# CUL1 – Cullin-1 in Bos taurus [F1MYD0]

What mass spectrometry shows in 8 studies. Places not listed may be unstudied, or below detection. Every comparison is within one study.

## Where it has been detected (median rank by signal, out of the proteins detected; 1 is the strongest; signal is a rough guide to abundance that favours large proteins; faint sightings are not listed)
* MDBK cells; rank 950 of 3100 (1 study)
* MDBK cells (Bos taurus with Caprine alphaherpesvirus 1); rank 1000 of 3100 (1 study)
* kidney; rank 1600 of 5200 (1 study)
* submandibular gland; rank 1200 of 3100 (1 study)
* arcuate nucleus; rank 1500 of 4300 (1 study)
* myoblasts; rank 1700 of 4800 (1 study)
* anterior pituitary; rank 1800 of 3800 (1 study)
* blastocyst; rank 1600 of 2300 (1 study)
* granulosa cells; rank 2500 of 4100 (1 study)